Mus musculus Gprin3 (G protein-regulated inducer of neurite outgrowth 3)

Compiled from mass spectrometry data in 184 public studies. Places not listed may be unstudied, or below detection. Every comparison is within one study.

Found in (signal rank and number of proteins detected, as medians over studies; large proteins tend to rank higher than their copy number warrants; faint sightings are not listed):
glomeruli | rank 990 of 9700 (1 study)
frontal cortex | rank 700 of 4200 (1 study)
striatum | rank 900 of 5100 (7 studies, 570 to 2700)
hippocampal graft (Homo sapiens with Mus musculus) | rank 1300 of 7600 (1 study)
T cells | rank 1500 of 7400 (1 study)
mesangial cells | rank 1000 of 3500 (1 study)
kidney tubules | rank 1500 of 5600 (1 study)
kidney glomerulus | rank 2000 of 8800 (1 study)
cortex | rank 1900 of 6700 (1 study)
cultured hippocampal neurons | rank 1800 of 4400 (1 study)
nucleus accumbens | rank 1800 of 3600 (2 studies, 1200 to 2400)
glomerulus | rank 2400 of 6200 (4 studies, 760 to 2900)
brain | rank 2400 of 6000 (25 studies, middle half 2100 to 3300)
thalamus | rank 3100 of 8800 (1 study)
γδT17 cells | rank 2600 of 6100 (1 study)
hepatocytes | rank 2800 of 6600 (3 studies, 820 to 3800)
intestinal epithelial cells | rank 3000 of 7300 (1 study)
colon epithelial cells | rank 3000 of 6800 (1 study)
liver | rank 2600 of 5400 (50 studies, middle half 2300 to 3000)
Th2 cells | rank 3100 of 7200 (2 studies, 2300 to 3900)
cytotoxic T cells | rank 3000 of 6600 (5 studies, 1900 to 3600)
cerebral cortex | rank 3100 of 6800 (7 studies, 1700 to 4000)
pancreatic epithelial cells | rank 2800 of 5400 (1 study)
fibroblasts | rank 3500 of 7900 (1 study)
visceral adipose tissue | rank 3200 of 6400 (2 studies, 2500 to 3800)
pancreatic islets | rank 3400 of 7200 (4 studies, 2500 to 4300)
prefrontal cortex | rank 3100 of 5600 (4 studies, 2200 to 3300)
hippocampal neurons | rank 3500 of 7300 (2 studies, 2600 to 4400)
induced regulatory T cells | rank 2500 of 3800 (1 study)
CD8+ T cells | rank 3400 of 6700 (4 studies, 2400 to 4100)
hippocampus | rank 3100 of 5500 (15 studies, middle half 2800 to 3600)
cerebellum | rank 3400 of 6500 (4 studies, 1200 to 4000)
T-cell blasts | rank 2700 of 4100 (1 study)
forebrain excitatory neurons | rank 3000 of 4700 (1 study)
lymph node T cells | rank 3800 of 7000 (1 study)
pancreas | rank 4000 of 7900 (1 study)
subcutaneous adipose tissue | rank 4300 of 8700 (1 study)
tenocytes | rank 3700 of 6200 (1 study)
hypothalamus | rank 3800 of 6700 (4 studies, 3800 to 4000)
retina | rank 3900 of 6700 (4 studies, 1700 to 5000)
small intestine | rank 3400 of 5200 (1 study)
kidney | rank 4700 of 9200 (2 studies, 4000 to 5400)
lung | rank 4000 of 6500 (2 studies, 2200 to 5800)
intestine | rank 4500 of 7800 (2 studies, 3900 to 5100)
spinal cord | rank 4400 of 6900 (1 study)
primary neurons | rank 5000 of 9200 (1 study)
muscle stem cells | rank 4500 of 6900 (1 study)
CD4+ T cells | rank 4800 of 7400 (2 studies, 4700 to 4900)

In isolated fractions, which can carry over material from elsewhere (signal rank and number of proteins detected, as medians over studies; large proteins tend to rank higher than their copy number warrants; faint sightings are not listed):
striatum, synaptosomes | rank 440 of 4300 (2 studies, 150 to 740)
striatum synaptosomes, synaptosomes | rank 580 of 2500 (1 study)
T-cell blasts, T-cell immunological synaptosomes | rank 670 of 3300 (1 study)
cerebral cortex, synaptosomes | rank 1200 of 8100 (1 study)
brain, membranes | rank 1000 of 4300 (2 studies, 930 to 1100)
T-cell blasts, exosomes | rank 900 of 3100 (1 study)
cerebral cortex, synaptoneurosomes | rank 1600 of 8600 (1 study)
hippocampus, synaptosomes | rank 1500 of 6600 (2 studies)
liver, cytoplasm | rank 1500 of 6600 (1 study)
retina, membranes | rank 1200 of 4200 (1 study)
cerebral cortex, cytosol | rank 2400 of 8200 (1 study)

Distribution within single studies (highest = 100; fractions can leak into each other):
mesangial cells 100
brain 100, liver 89, kidney 39
liver 100, brain 85, small intestine 58, gonadal adipose tissue 35, down to spleen 18

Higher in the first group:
CD3/CD28 stimulation for 48 h vs not stimulated, Foxk1 knockout, in CD8+ T cells from wild-type mice: 2.7× (n=4)
differentiated enterocyte-like state (Wnt inhibition with IWP-2) vs crypt-like state (Wnt stimulation with CHIR99021), in mini-gut organoids grown from mouse Lgr5+ intestinal stem cells in Matrigel: 2.1× (n=3)
differentiated (Wnt inhibition, IWP-2) vs crypt-like (Wnt stimulation, CHIR99021), in mini-gut organoids grown in Matrigel from mouse Lgr5+ intestinal stem cells: 2.1× (n=3)
4 weeks vs 1 week of age, in liver of C57BL/6J mice: 1.8× (n=10)

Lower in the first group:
Dot1l knockout vs wild type, in mouse CD8 T cells activated and expanded in culture for 8 days: 2.3× (n=4)
SGC-0946 vs DMSO, in mouse CD8 T cells activated and expanded in culture for 8 days: 1.9× (n=4)
wild-type C. rodentium-attached cells (6 dpi) vs uninfected, in EpCAM+ colonic epithelial cells sorted from distal colon of C57BL/6 mice: 2.4× (n=3)
CRM12 C. rodentium-attached cells (6 dpi) vs uninfected, in EpCAM+ colonic epithelial cells sorted from distal colon of C57BL/6 mice: 2.3× (n=3)
medium from Atg7 knockout adipocytes vs medium from wild type adipocytes, both on high-fat diet, in medium conditioned for 24 h by gonadal white adipose tissue adipocytes from high-fat-diet-fed mice: 1.7× (n=4)
DEN-induced tumor vs nontumor tissue of DEN-treated mice, in mitochondria isolated from liver of adult C3H/HeJ mice: 1.9× (n=9)
liver-specific Lonp1 knockout vs wild type, in liver of mice: 2× (n=3)
C26 tumour-bearing cachexia vs PBS control, both vehicle-treated, in liver of adult male CD2F1 mice: 1.5× (n=4)
bleomycin-induced fibrosis at day 28 vs healthy day 0, in lung tissue of mice: 1.5× (n=4)
Tmed6 knockdown vs control, in mouse MIN6 pancreatic beta-cells: 1.7× (n=4)
24 h 2D culture of primary hepatocytes vs whole liver, in primary hepatocytes isolated from liver of adult male C57BL/6NTac mice and 2D-cultured vs liver of adult male C57BL/6NTac mice: 4.9× (n=8)

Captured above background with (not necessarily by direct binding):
astrocyte TurboID pull-down vs tdTomato control pull-down, both PBS-injected, in streptavidin pull-downs of biotinylated proteins from cortex of adult mice with astrocyte-specific AAV expression: 2.5× (n=3)
anti-Gαo immunoprecipitate (GDP-treated lysate) vs control IgG immunoprecipitate, in immunoprecipitates from adult mouse brain lysates: quantified only in Gαo GDP (n=3)
anti-Gαo immunoprecipitate (GTPγS-treated lysate) vs control IgG immunoprecipitate, in immunoprecipitates from adult mouse brain lysates: quantified only in Gαo GTPγS (n=3)
TH-Cre;Rosa26-TurboID biotinylated-protein pull-down vs wild-type without TurboID, in streptavidin pull-downs from brainstem of adult mice: quantified only in TurboID mice (n=3)
PSD-targeted TurboID vs no TurboID, in streptavidin pull-downs from somatosensory cortex of Tlx3-Cre mice (layer 5 IT neurons): quantified only in Tlx3 PSD (n=2)
PSD-targeted TurboID vs no TurboID, in streptavidin pull-downs from somatosensory cortex of Sim1-Cre mice (layer 5 PT neurons): quantified only in Sim1 PSD (n=2)
Anxa1-Cre APEX2 pull-down vs Cre-negative control, Lrrk2 G2019S vehicle, in streptavidin pull-downs of APEX2-biotinylated proteins from the substantia nigra pars compacta of adult mice with Anxa1-Cre-targeted dopamine neurons: 9.7× (n=3)

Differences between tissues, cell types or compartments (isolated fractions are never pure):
isolated brain endothelial cells vs full brain tissue, in Mus musculus: quantified only in Full brain (n=4)
kidney vs brain, in Mus musculus: 2.6× lower (n=2)
kidney vs liver, ZT4, in Mus musculus nuclear extract: 5.9× lower (n=3)
kidney vs liver, ZT7, in Mus musculus nuclear extract: 5.3× lower (n=3)
lung vs liver, ZT7, in Mus musculus nuclear extract: 2.9× lower (n=3)
lung vs liver, ZT10, in Mus musculus nuclear extract: 1.9× lower (n=3)
mesangial cells vs endothelial cells, in Mus musculus: quantified only in mesangial (n=5)
TIS vs parental cell lysate, in Mus musculus T-cell blasts: 21× higher (n=3)
exosomes vs parental cell lysate, in Mus musculus T-cell blasts: 16× higher (n=3)

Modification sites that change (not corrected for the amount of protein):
S323 phosphorylation (Q8BWS5): pilocarpine-induced status epilepticus vs mock treatment, both 4 h after, diazepam given to both, in hippocampus of adult male C57BL/6N mice: 1.5× lower (n=4)
S327 phosphorylation (Q8BWS5): HBSS starvation (1 h) vs fed DMEM, in ULK1-re-expressing cells, in ULK1/ULK2 double knockout mouse embryonic fibroblasts: 2× higher (n=5)
S327 phosphorylation (Q8BWS5): long-acting glucagon analogue vs vehicle, chow diet, in liver of mice: 3.1× higher (n=4)
S359 phosphorylation (Q8BWS5): dexamethasone vs untreated, both insulin-stimulated, in mouse 3T3-L1 adipocytes differentiated in culture: 4.4× higher (n=4)
S359 phosphorylation (Q8BWS5): dexamethasone vs untreated, both unstimulated, in mouse 3T3-L1 adipocytes differentiated in culture: 6.7× higher (n=4)
S531 phosphorylation (Q8BWS5): HBSS starvation (1 h) vs fed DMEM, in ULK1-re-expressing cells, in ULK1/ULK2 double knockout mouse embryonic fibroblasts: 2.7× higher (n=5)
S531 phosphorylation (Q8BWS5): high KCl (56 mM, 5 min) vs low KCl (5.6 mM, 5 min), in cultured hippocampal neurons from mouse embryos (DIV21): 3.4× lower (n=4)
S568 and/or S572 phosphorylation (Q8BWS5): TNF vs untreated, both unstimulated, in mouse 3T3-L1 adipocytes differentiated in culture: 1.6× higher (n=4)
S572 phosphorylation (Q8BWS5): high KCl (56 mM, 5 min) vs low KCl (5.6 mM, 5 min), in cultured hippocampal neurons from mouse embryos (DIV21): 7.8× lower (n=4)
S577 phosphorylation (Q8BWS5): insulin (100 nM, 10 min) vs no insulin, in dexamethasone-treated cells, in mouse 3T3-L1 adipocytes differentiated in culture: 1.5× lower (n=4)
S577 phosphorylation (Q8BWS5): chronic insulin vs untreated, both insulin-stimulated, in mouse 3T3-L1 adipocytes differentiated in culture: 1.6× higher (n=4)
S577 phosphorylation (Q8BWS5): dexamethasone vs untreated, both insulin-stimulated, in mouse 3T3-L1 adipocytes differentiated in culture: 1.6× higher (n=4)
S577 phosphorylation (Q8BWS5): dexamethasone vs untreated, both unstimulated, in mouse 3T3-L1 adipocytes differentiated in culture: 1.9× higher (n=4)
S577 phosphorylation (Q8BWS5): HBSS starvation (1 h) vs fed DMEM, in ULK1-re-expressing cells, in ULK1/ULK2 double knockout mouse embryonic fibroblasts: 2.4× higher (n=5)
S614 phosphorylation (Q8BWS5): high KCl (56 mM, 5 min) vs low KCl (5.6 mM, 5 min), in cultured hippocampal neurons from mouse embryos (DIV21): 2× lower (n=4)
T326 phosphorylation (Q8BWS5): pilocarpine-induced status epilepticus vs mock treatment, both 4 h after, diazepam given to both, in hippocampus of adult male C57BL/6N mice: 1.5× lower (n=4)
T326 phosphorylation (Q8BWS5): pilocarpine-induced status epilepticus vs mock treatment, both 24 h after, diazepam given to both, in hippocampus of adult male C57BL/6N mice: 1.4× lower (n=4)
T646 phosphorylation (Q8BWS5): antimycin A vs untreated, both unstimulated, in mouse 3T3-L1 adipocytes differentiated in culture: 1.8× higher (n=4)
T646 phosphorylation (Q8BWS5): high KCl (56 mM, 5 min) vs low KCl (5.6 mM, 5 min), in cultured hippocampal neurons from mouse embryos (DIV21): 4.6× lower (n=4)
Y334 phosphorylation (Q8BWS5): insulin (100 nM, 10 min) vs no insulin, in MPQ-treated cells, in mouse 3T3-L1 adipocytes differentiated in culture: 3.7× lower (n=4)